Title: PIGT – Phosphatidylinositol glycan anchor biosynthesis class T, Sus scrofa

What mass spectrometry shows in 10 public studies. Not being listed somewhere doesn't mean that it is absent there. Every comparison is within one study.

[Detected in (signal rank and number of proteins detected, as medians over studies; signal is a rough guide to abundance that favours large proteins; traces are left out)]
  oocytes  #480 of 1700 (1 study)
  anterior pituitary cells  #1200 of 6400 (1 study)
  granulosa cells  #1100 of 3700 (2 studies, 620 to 1500)
  pancreas  #2400 of 6000 (1 study)
  skeletal muscle  #2000 of 3000 (1 study)
  right ventricle  #3100 of 5000 (1 study)
  pancreatic ductal organoids  #4200 of 8300 (1 study)
  liver  #3600 of 5600 (1 study)
  lung  #4300 of 6100 (1 study)